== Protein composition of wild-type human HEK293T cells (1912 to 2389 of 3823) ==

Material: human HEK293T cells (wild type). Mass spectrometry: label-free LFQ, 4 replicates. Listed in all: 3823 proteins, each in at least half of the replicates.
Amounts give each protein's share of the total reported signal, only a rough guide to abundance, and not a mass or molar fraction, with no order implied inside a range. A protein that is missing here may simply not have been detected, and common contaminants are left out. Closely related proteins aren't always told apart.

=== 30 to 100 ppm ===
symbol	description
ABI1	Abl interactor 1
ACADSB	Short/branched chain specific acyl-CoA dehydrogenase, mitochondrial
ACOT1/ACOT2	Acyl-coenzyme A thioesterase 1
ACOT9	Acyl-coenzyme A thioesterase 9, mitochondrial
ACOX1	Peroxisomal acyl-coenzyme A oxidase 1
ACSF2	Medium-chain acyl-CoA ligase ACSF2, mitochondrial
ACTR1B	Beta-centractin
ACYP1	Acylphosphatase-1
ADNP	Activity-dependent neuroprotector homeobox protein
AGFG1	Arf-GAP domain and FG repeat-containing protein 1
ALDH1L2	Mitochondrial 10-formyltetrahydrofolate dehydrogenase
AMPD2	AMP deaminase 2
ANKHD1	Ankyrin repeat and KH domain-containing protein 1
ARFIP1	Arfaptin-1
ARFIP2	Arfaptin-2
ARHGAP1	Rho GTPase-activating protein 1
ARPC5	Actin-related protein 2/3 complex subunit 5
ASCC3	Activating signal cointegrator 1 complex subunit 3
ASH2L	Set1/Ash2 histone methyltransferase complex subunit ASH2
ATP2B1	Plasma membrane calcium-transporting ATPase 1
ATP5ME	ATP synthase F(0) complex subunit e, mitochondrial
ATP5MF	ATP synthase F(0) complex subunit f, mitochondrial
ATP5MG	ATP synthase F(0) complex subunit g, mitochondrial
ATP6V0D1	V-type proton ATPase subunit d 1
ATP6V1E1	V-type proton ATPase subunit E 1
ATP6V1G1	V-type proton ATPase subunit G 1
ATP6V1H	V-type proton ATPase subunit H
ATXN2	Ataxin-2
B2M	Beta-2-microglobulin
BABAM1	BRISC and BRCA1-A complex member 1
BAZ1B	Tyrosine-protein kinase BAZ1B
BDH2	Dehydrogenase/reductase SDR family member 6
BID	BH3-interacting domain death agonist
BMS1	Ribosome biogenesis protein BMS1 homolog
BOD1L1	Biorientation of chromosomes in cell division protein 1-like 1
BPTF	Nucleosome-remodeling factor subunit BPTF
BRCC3	Lys-63-specific deubiquitinase BRCC36
BROX	BRO1 domain-containing protein BROX
CBFB	Core-binding factor subunit beta
CCDC6	Coiled-coil domain-containing protein 6
CCNB1	G2/mitotic-specific cyclin-B1
CCNT1	Cyclin-T1
CD2BP2	CD2 antigen cytoplasmic tail-binding protein 2
CFAP20	Cilia- and flagella-associated protein 20
CHCHD6	MICOS complex subunit MIC25
CHD1	Chromodomain-helicase-DNA-binding protein 1
CHLSN	Protein cholesin
CHMP4A	Charged multivesicular body protein 4A
CHTOP	Chromatin target of PRMT1 protein
CISD2	CDGSH iron-sulfur domain-containing protein 2
CLASP2	CLIP-associating protein 2
CLPX	ATP-dependent clpX-like chaperone, mitochondrial
CMBL	Carboxymethylenebutenolidase homolog
COA7	Cytochrome c oxidase assembly factor 7
COL6A1	Collagen alpha-1(VI) chain
COMMD3-BMI1	Polycomb complex protein BMI-1
COPS7B	COP9 signalosome complex subunit 7b
COX6C	Cytochrome c oxidase subunit 6C
CPVL	Probable serine carboxypeptidase CPVL
CRABP2	Cellular retinoic acid-binding protein 2
CRNKL1	Crooked neck-like protein 1
CSNK1A1/CSNK1A1L	Casein kinase I isoform alpha
CTR9	RNA polymerase-associated protein CTR9 homolog
CUL5	Cullin-5
CWC15	Spliceosome-associated protein CWC15 homolog
CWF19L1	CWF19-like protein 1
CYP51A1	Lanosterol 14-alpha demethylase
DCP1A	mRNA-decapping enzyme 1A
DCTN3	Dynactin subunit 3
DDX54	ATP-dependent RNA helicase DDX54
DHPS	Deoxyhypusine synthase
DHX29	ATP-dependent RNA helicase DHX29
DNAJC11	DnaJ homolog subfamily C member 11
DNAJC3	DnaJ homolog subfamily C member 3
DNPEP	Aspartyl aminopeptidase
DPF2	Zinc finger protein ubi-d4
DUS3L	tRNA-dihydrouridine(47) synthase [NAD(P)(+)]-like
EEFSEC	Selenocysteine-specific elongation factor
EFL1	Elongation factor-like GTPase 1
EHD4	EH domain-containing protein 4
EIF2B2	Translation initiation factor eIF2B subunit beta
EIF2B3	Translation initiation factor eIF2B subunit gamma
ELP2	Elongator complex protein 2
EMC2	ER membrane protein complex subunit 2
EPS15L1	Epidermal growth factor receptor substrate 15-like 1
EXOSC4	Exosome complex component RRP41
EXOSC8	Exosome complex component RRP43
F11R	Junctional adhesion molecule A
FAH	Fumarylacetoacetase
FANCD2	Fanconi anemia group D2 protein
FLYWCH2	FLYWCH family member 2
FN3KRP	Ketosamine-3-kinase
FNTA	Protein farnesyltransferase/geranylgeranyltransferase type-1 subunit alpha
GALNT2	Polypeptide N-acetylgalactosaminyltransferase 2
GATAD2A	Transcriptional repressor p66-alpha
GBF1	Golgi-specific brefeldin A-resistance guanine nucleotide exchange factor 1
GCDH	Glutaryl-CoA dehydrogenase, mitochondrial
GEMIN4	Gem-associated protein 4
GINS4	DNA replication complex GINS protein SLD5
GIPC1	PDZ domain-containing protein GIPC1
GLB1	Beta-galactosidase
GLDC	Glycine dehydrogenase (decarboxylating), mitochondrial
GLYR1	Cytokine-like nuclear factor N-PAC
GMPPA	Mannose-1-phosphate guanylyltransferase regulatory subunit alpha
GNE	Bifunctional UDP-N-acetylglucosamine 2-epimerase/N-acetylmannosamine kinase
GNS	N-acetylglucosamine-6-sulfatase
GPD2	Glycerol-3-phosphate dehydrogenase, mitochondrial
GSK3A	Glycogen synthase kinase-3 alpha
HACD3	Very-long-chain (3R)-3-hydroxyacyl-CoA dehydratase 3
HCCS	Holocytochrome c-type synthase
HLA-B	HLA class I histocompatibility antigen, B alpha chain
HM13	Signal peptide peptidase
HMGA2	High mobility group protein HMGI-C
HP1BP3	Heterochromatin protein 1-binding protein 3
HSBP1	Heat shock factor-binding protein 1
IFT25	Intraflagellar transport protein 25 homolog
ILK	Scaffold protein ILK
IMP3	U3 small nucleolar ribonucleoprotein protein IMP3
IMPDH1	Inosine-5'-monophosphate dehydrogenase 1
INA	Alpha-internexin
IPO11	Importin-11
IPO8	Importin-8
ISOC2	Isochorismatase domain-containing protein 2
IST1	IST1 homolog
JMJD6	Bifunctional arginine demethylase and lysyl-hydroxylase JMJD6
KIF20B	Kinesin-like protein KIF20B
KRI1	Protein KRI1 homolog
LAMTOR1	Ragulator complex protein LAMTOR1
LARP4B	La-related protein 4B
LAS1L	Ribosomal biogenesis protein LAS1L
LASP1	LIM and SH3 domain protein 1
LIN28B	Protein lin-28 homolog B
LRWD1	Leucine-rich repeat and WD repeat-containing protein 1
LSS	Lanosterol synthase
LTV1	Protein LTV1 homolog
LUC7L	Putative RNA-binding protein Luc7-like 1
LYAR	Cell growth-regulating nucleolar protein
LYPLAL1	Lysophospholipase-like protein 1
LZIC	Protein LZIC
MAGED1	Melanoma-associated antigen D1
MAP1S	Microtubule-associated protein 1S
MAP4K4	non-specific serine/threonine protein kinase
MAPK14	Mitogen-activated protein kinase 14
MBD3	Methyl-CpG-binding domain protein 3
MBNL1	Muscleblind-like protein 1
MFAP1	Microfibrillar-associated protein 1
MFF	Mitochondrial fission factor
MIA3	Transport and Golgi organization protein 1 homolog
MMUT	Methylmalonyl-CoA mutase, mitochondrial
MON2	Protein MON2 homolog
MRPL15	Large ribosomal subunit protein uL15m
MRPL37	Large ribosomal subunit protein mL37
MRPL38	Large ribosomal subunit protein mL38
MRPL46	Large ribosomal subunit protein mL46
MRPL50	Large ribosomal subunit protein mL50
MRPS2	Small ribosomal subunit protein uS2m
MRPS31	Small ribosomal subunit protein mS31
MRPS35	Small ribosomal subunit protein mS35
MRPS7	Small ribosomal subunit protein uS7m
MTOR	Serine/threonine-protein kinase mTOR
MYH14	Myosin-14
MYL1/MYL3	Myosin light chain 1/3, skeletal muscle isoform
MYO1D	Unconventional myosin-Id
NAA25	N-alpha-acetyltransferase 25, NatB auxiliary subunit
NCAPD3	Condensin-2 complex subunit D3
NCDN	Neurochondrin
NCOA5	Nuclear receptor coactivator 5
NDUFA2	NADH dehydrogenase [ubiquinone] 1 alpha subcomplex subunit 2
NDUFAF4	NADH dehydrogenase [ubiquinone] 1 alpha subcomplex assembly factor 4
NDUFB4	NADH dehydrogenase [ubiquinone] 1 beta subcomplex subunit 4
NDUFB9	NADH dehydrogenase [ubiquinone] 1 beta subcomplex subunit 9
NDUFS6	NADH dehydrogenase [ubiquinone] iron-sulfur protein 6, mitochondrial
NDUFV2	NADH dehydrogenase [ubiquinone] flavoprotein 2, mitochondrial
NELFB	Negative elongation factor B
NIFK	MKI67 FHA domain-interacting nucleolar phosphoprotein
NIT1	Deaminated glutathione amidase
NLN	Neurolysin, mitochondrial
NOB1	RNA-binding protein NOB1
NOL6	Nucleolar protein 6
NOL9	Polynucleotide 5'-hydroxyl-kinase NOL9
NOP10	H/ACA ribonucleoprotein complex subunit 3
NOSIP	Nitric oxide synthase-interacting protein
NR2F2/NR2F1	COUP transcription factor 2
NUDT11	Diphosphoinositol polyphosphate phosphohydrolase 3-beta
NUDT19	Acyl-coenzyme A diphosphatase NUDT19
NUDT2	Bis(5'-nucleosyl)-tetraphosphatase [asymmetrical]
NUFIP2	FMR1-interacting protein NUFIP2
NUP188	Nucleoporin NUP188
NXF1	Nuclear RNA export factor 1
OGFOD1	Prolyl 3-hydroxylase OGFOD1
OGFR	Opioid growth factor receptor
OPA1	Dynamin-like GTPase OPA1, mitochondrial
P4HA2	Prolyl 4-hydroxylase subunit alpha-2
PAF1	RNA polymerase II-associated factor 1 homolog
PAIP1	Polyadenylate-binding protein-interacting protein 1
PAK4	Serine/threonine-protein kinase PAK 4
PANK4	4'-phosphopantetheine phosphatase
PARN	Poly(A)-specific ribonuclease PARN
PDCD10	Programmed cell death protein 10
PDXDC1	Pyridoxal-dependent decarboxylase domain-containing protein 1
PEF1	Peflin
PELO	Protein pelota homolog
PICALM	Phosphatidylinositol-binding clathrin assembly protein
PITPNA	Phosphatidylinositol transfer protein alpha isoform
PLD3	5'-3' exonuclease PLD3
PLOD3	Multifunctional procollagen lysine hydroxylase and glycosyltransferase LH3
PLPBP	Pyridoxal phosphate homeostasis protein
PLS1	Plastin-1
POLA1	DNA polymerase alpha catalytic subunit
POLR2C	DNA-directed RNA polymerase II subunit RPB3
POLR2D	DNA-directed RNA polymerase II subunit RPB4
POLR3A	DNA-directed RNA polymerase III subunit RPC1
PPAN	Suppressor of SWI4 1 homolog
PPFIA1	Liprin-alpha-1
PPP3R1	Calcineurin subunit B type 1
PPP4R3A	Serine/threonine-protein phosphatase 4 regulatory subunit 3A
PPT1	Palmitoyl-protein thioesterase 1
PRCC	Proline-rich protein PRCC
PRIM1	DNA primase small subunit
PRIM2	DNA primase large subunit
PRKAG1	5'-AMP-activated protein kinase subunit gamma-1
PRP4K	Serine/threonine-protein kinase PRP4 homolog
PRPF38B	Pre-mRNA-splicing factor 38B
PSMG3	Proteasome assembly chaperone 3
PTCD3	Small ribosomal subunit protein mS39
PTGES2	Prostaglandin E synthase 2
PTK7	Inactive tyrosine-protein kinase 7
PWP1	Periodic tryptophan protein 1 homolog
PYCR3	Pyrroline-5-carboxylate reductase 3
QDPR	Dihydropteridine reductase
QNG1	Queuosine 5'-phosphate N-glycosylase/hydrolase
QPRT	Nicotinate-nucleotide pyrophosphorylase [carboxylating]
QTRT2	Queuine tRNA-ribosyltransferase accessory subunit 2
RAB35	Ras-related protein Rab-35
RAB3GAP1	Rab3 GTPase-activating protein catalytic subunit
RAB8A	Ras-related protein Rab-8A
RAC3	Ras-related C3 botulinum toxin substrate 3
RBFOX2	RNA binding protein fox-1 homolog 2
RBM42	RNA-binding protein 42
RCOR1	REST corepressor 1
RELA	Transcription factor p65
RFC1	Replication factor C subunit 1
RHOG	Rho-related GTP-binding protein RhoG
RIDA	2-iminobutanoate/2-iminopropanoate deaminase
RIOX2	Ribosomal oxygenase 2
RNASEH2C	Ribonuclease H2 subunit C
RPL7L1	Ribosomal protein uL30-like
RPRD2	Regulation of nuclear pre-mRNA domain-containing protein 2
RPS27L	Ribosomal protein eS27-like
RRP1	Ribosomal RNA processing protein 1 homolog A
RRP15	RRP15-like protein
RSF1	Remodeling and spacing factor 1
RSU1	Ras suppressor protein 1
RTF1	RNA polymerase-associated protein RTF1 homolog
RTN3	Reticulon-3
RUFY1	RUN and FYVE domain-containing protein 1
SAAL1	Protein SAAL1
SAFB2	Scaffold attachment factor B2
SCAF8	SR-related and CTD-associated factor 8
SCAMP2	Secretory carrier-associated membrane protein 2
SCLY	Selenocysteine lyase
SCYL1	N-terminal kinase-like protein
SDF2L1	Stromal cell-derived factor 2-like protein 1
SDF4	45 kDa calcium-binding protein
SEC61B	Protein transport protein Sec61 subunit beta
SEH1L	Nucleoporin SEH1
SGTB	Small glutamine-rich tetratricopeptide repeat-containing protein beta
SH3GLB2	Endophilin-B2
SHPK	Sedoheptulokinase
SLC12A2	Solute carrier family 12 member 2
SLC2A1	Solute carrier family 2, facilitated glucose transporter member 1
SLC7A1	High affinity cationic amino acid transporter 1
SMARCB1	SWI/SNF-related matrix-associated actin-dependent regulator of chromatin subfamily B member 1
SNAP29	Synaptosomal-associated protein 29
SNRPA	U1 small nuclear ribonucleoprotein A
SNX9	Sorting nexin-9
SPC24	Kinetochore protein Spc24
SPTBN2	Spectrin beta chain, non-erythrocytic 2
STAMBP	STAM-binding protein
STRN	Striatin
STRN3	Striatin-3
STT3B	Dolichyl-diphosphooligosaccharide--protein glycosyltransferase subunit STT3B
STXBP1	Syntaxin-binding protein 1
SUMF2	Inactive C-alpha-formylglycine-generating enzyme 2
SYNE1	Nesprin-1
TBC1D10B	TBC1 domain family member 10B
TBC1D15	TBC1 domain family member 15
TBL2	Transducin beta-like protein 2
TERF2IP	Telomeric repeat-binding factor 2-interacting protein 1
THUMPD1	THUMP domain-containing protein 1
TIMELESS	Protein timeless homolog
TJP1	Tight junction protein 1
TLE4	Transducin-like enhancer protein 4
TM9SF3	Transmembrane 9 superfamily member 3
TMA16	Translation machinery-associated protein 16
TMED4	Transmembrane emp24 domain-containing protein 4
TMED9	Transmembrane emp24 domain-containing protein 9
TMEM263	Transmembrane protein 263
TMSB15B/TMSB15A	Thymosin beta-15B
TPM1	Tropomyosin alpha-1 chain
TRIP12	E3 ubiquitin-protein ligase TRIP12
TRIP6	Thyroid receptor-interacting protein 6
TRMT1L	tRNA (guanine(27)-N(2))-dimethyltransferase
TRMT6	tRNA (adenine(58)-N(1))-methyltransferase non-catalytic subunit TRM6
UAP1	UDP-N-acetylhexosamine pyrophosphorylase
UBA52	Ubiquitin-ribosomal protein eL40 fusion protein
UBE2T	Ubiquitin-conjugating enzyme E2 T
UBE2V1	Ubiquitin-conjugating enzyme E2 variant 1
UBFD1	Ubiquitin domain-containing protein UBFD1
UFD1	Ubiquitin recognition factor in ER-associated degradation protein 1
UFL1	E3 UFM1-protein ligase 1
UPF3B	Regulator of nonsense transcripts 3B
USP15	Ubiquitin carboxyl-terminal hydrolase 15
UTP4	U3 small nucleolar RNA-associated protein 4 homolog
UTP6	U3 small nucleolar RNA-associated protein 6 homolog
VPS45	Vacuolar protein sorting-associated protein 45
WDR48	WD repeat-containing protein 48
WTAP	Pre-mRNA-splicing regulator WTAP
YKT6	Synaptobrevin homolog YKT6
YTHDC1	YTH domain-containing protein 1
YY1	Transcriptional repressor protein YY1
ZC3HC1	Zinc finger C3HC-type protein 1
ZNRD2	Protein ZNRD2
ZPR1	Zinc finger protein ZPR1
ZW10	Centromere/kinetochore protein zw10 homolog

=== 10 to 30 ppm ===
symbol	description
ACTR10	Actin-related protein 10
ADD3	Gamma-adducin
ANKRD17	Ankyrin repeat domain-containing protein 17
AP2S1	AP-2 complex subunit sigma
ARF5	ADP-ribosylation factor 5
ARHGAP17	Rho GTPase-activating protein 17
ARHGEF2	Rho guanine nucleotide exchange factor 2
ARIH1	E3 ubiquitin-protein ligase ARIH1
ARIH2	E3 ubiquitin-protein ligase ARIH2
ARL8B	ADP-ribosylation factor-like protein 8B
ARPIN	Arpin
ATP5MK	ATP synthase F(0) complex subunit k, mitochondrial
BAG2	BAG family molecular chaperone regulator 2
CC2D1A	Coiled-coil and C2 domain-containing protein 1A
CCDC51	Mitochondrial potassium channel
CDK12	Cyclin-dependent kinase 12
CDK5RAP3	CDK5 regulatory subunit-associated protein 3
CDKAL1	Threonylcarbamoyladenosine tRNA methylthiotransferase
CETN2	Centrin-2
CHMP1A	Charged multivesicular body protein 1a
CIAO1	Probable cytosolic iron-sulfur protein assembly protein CIAO1
CMAS	N-acylneuraminate cytidylyltransferase
CMSS1	Protein CMSS1
CNPY3	Protein canopy homolog 3
COPS7A	COP9 signalosome complex subunit 7a
COX7C	Cytochrome c oxidase subunit 7C, mitochondrial
CSNK1E	Casein kinase I isoform epsilon
DAD1	Dolichyl-diphosphooligosaccharide--protein glycosyltransferase subunit DAD1
DBR1	Lariat debranching enzyme
DCAF1	DDB1- and CUL4-associated factor 1
DCTN4	Dynactin subunit 4
DDRGK1	DDRGK domain-containing protein 1
DDX56	Probable ATP-dependent RNA helicase DDX56
DHRS7	Dehydrogenase/reductase SDR family member 7
DOHH	Deoxyhypusine hydroxylase
EHMT2	Histone-lysine N-methyltransferase EHMT2
EML2	Echinoderm microtubule-associated protein-like 2
FAHD1	Oxaloacetate tautomerase FAHD1, mitochondrial
FAM98A	Protein FAM98A
FLNC	Filamin-C
FOXC1	Forkhead box protein C1
GABARAP	Gamma-aminobutyric acid receptor-associated protein
GLRX	Glutaredoxin-1
GMPR2	GMP reductase 2
GNAI3	Guanine nucleotide-binding protein G(i) subunit alpha-3
GSK3B	Glycogen synthase kinase-3 beta
GTF3C2	General transcription factor 3C polypeptide 2
HDDC3	Guanosine-3',5'-bis(diphosphate) 3'-pyrophosphohydrolase MESH1
HDHD2	Haloacid dehalogenase-like hydrolase domain-containing protein 2
HEATR3	HEAT repeat-containing protein 3
HLTF	Helicase-like transcription factor
IKBIP	Inhibitor of nuclear factor kappa-B kinase-interacting protein
ILVBL	2-hydroxyacyl-CoA lyase 2
IRGQ	Immunity-related GTPase family Q protein
IVD	Isovaleryl-CoA dehydrogenase, mitochondrial
LAMP1	Lysosome-associated membrane glycoprotein 1
LYRM7	Complex III assembly factor LYRM7
M6PR	Cation-dependent mannose-6-phosphate receptor
MARK2	Serine/threonine-protein kinase MARK2
MEAK7	MTOR-associated protein MEAK7
MEPCE	7SK snRNA methylphosphate capping enzyme
METTL3	N(6)-adenosine-methyltransferase catalytic subunit METTL3
MID1	E3 ubiquitin-protein ligase Midline-1
MKRN2	E3 ubiquitin-protein ligase makorin-2
MMAB	Corrinoid adenosyltransferase MMAB
MPG	DNA-3-methyladenine glycosylase
MPHOSPH6	M-phase phosphoprotein 6
MRPL11	Large ribosomal subunit protein uL11m
MRPL19	Large ribosomal subunit protein bL19m
MRPL23	Large ribosomal subunit protein uL23m
MRPL44	Large ribosomal subunit protein mL44
MRPL49	Large ribosomal subunit protein mL49
MRPS12	Small ribosomal subunit protein uS12m
MRPS26	Small ribosomal subunit protein mS26
MRPS9	Small ribosomal subunit protein uS9m
MSI1	RNA-binding protein Musashi homolog 1
MYEF2	Myelin expression factor 2
NDUFAF2	NADH dehydrogenase [ubiquinone] 1 alpha subcomplex assembly factor 2
NDUFB3	NADH dehydrogenase [ubiquinone] 1 beta subcomplex subunit 3
NDUFS5	NADH dehydrogenase [ubiquinone] iron-sulfur protein 5
NDUFS8	NADH dehydrogenase [ubiquinone] iron-sulfur protein 8, mitochondrial
NELFA	Negative elongation factor A
NKAP	NF-kappa-B-activating protein
NMD3	60S ribosomal export protein NMD3
NUB1	NEDD8 ultimate buster 1
NUDCD1	NudC domain-containing protein 1
NXN	Nucleoredoxin
OCRL	Inositol polyphosphate 5-phosphatase OCRL
PACSIN3	Protein kinase C and casein kinase substrate in neurons protein 3
PAK1	Serine/threonine-protein kinase PAK 1
PAWR	PRKC apoptosis WT1 regulator protein
PBRM1	Protein polybromo-1
PCYOX1	Prenylcysteine oxidase 1
PGRMC2	Membrane-associated progesterone receptor component 2
PIH1D1	PIH1 domain-containing protein 1
POGZ	Pogo transposable element with ZNF domain
POLA2	DNA polymerase alpha subunit B
POLD3	DNA polymerase delta subunit 3
POLR1D	DNA-directed RNA polymerases I and III subunit RPAC2
POLR3B	DNA-directed RNA polymerase III subunit RPC2
POLRMT	DNA-directed RNA polymerase, mitochondrial
POU2F1/POU2F3	POU domain, class 2, transcription factor 1
PPIG	Peptidyl-prolyl cis-trans isomerase G
PPP2R5D	Serine/threonine-protein phosphatase 2A 56 kDa regulatory subunit delta isoform
PPWD1	Peptidylprolyl isomerase domain and WD repeat-containing protein 1
PREPL	Prolyl endopeptidase-like
PRKCI	Protein kinase C iota type
PSME3IP1	PSME3-interacting protein
PTRH2	Peptidyl-tRNA hydrolase 2, mitochondrial
QTRT1	Queuine tRNA-ribosyltransferase catalytic subunit 1
RAB5A	Ras-related protein Rab-5A
RAB9A	Ras-related protein Rab-9A
RBM12B	RNA-binding protein 12B
RBM33	RNA-binding protein 33
RNASEH2B	Ribonuclease H2 subunit B
RNF126	E3 ubiquitin-protein ligase RNF126
RRP8	Ribosomal RNA-processing protein 8
SAP30BP	SAP30-binding protein
SCD	Stearoyl-CoA desaturase
SEC11A	Signal peptidase complex catalytic subunit SEC11A
SEC24B	Protein transport protein Sec24B
SEC63	Translocation protein SEC63 homolog
SERF2	Small EDRK-rich factor 2
SHTN1	Shootin-1
SMARCAD1	SWI/SNF-related matrix-associated actin-dependent regulator of chromatin subfamily A containing DEAD/H box 1
SNCA	Alpha-synuclein
SNTB2	Beta-2-syntrophin
SPCS1	Signal peptidase complex subunit 1
SRP19	Signal recognition particle 19 kDa protein
SRPRA	Signal recognition particle receptor subunit alpha
STAT3	Signal transducer and activator of transcription 3
STX4	Syntaxin-4
SUZ12	Polycomb protein SUZ12
TBC1D9B	TBC1 domain family member 9B
TEX10	Testis-expressed protein 10
TIGAR	Fructose-2,6-bisphosphatase TIGAR
TIMM10	Mitochondrial import inner membrane translocase subunit Tim10
TM9SF2	Transmembrane 9 superfamily member 2
TP53RK	EKC/KEOPS complex subunit TP53RK
TSC22D3	TSC22 domain family protein 3
TXNDC9	Thioredoxin domain-containing protein 9
UBAP2	Ubiquitin-associated protein 2
UBL4A	Ubiquitin-like protein 4A
UBL5	Ubiquitin-like protein 5
UBQLN2	Ubiquilin-2
UBR5	E3 ubiquitin-protein ligase UBR5
VPS4B	Vacuolar protein sorting-associated protein 4B
WNK1	Serine/threonine-protein kinase WNK1
YAP1	Transcriptional coactivator YAP1
YARS2	Tyrosine--tRNA ligase, mitochondrial
ZC3H13	Zinc finger CCCH domain-containing protein 13
ZMAT2	Zinc finger matrin-type protein 2
ZNF428	Zinc finger protein 428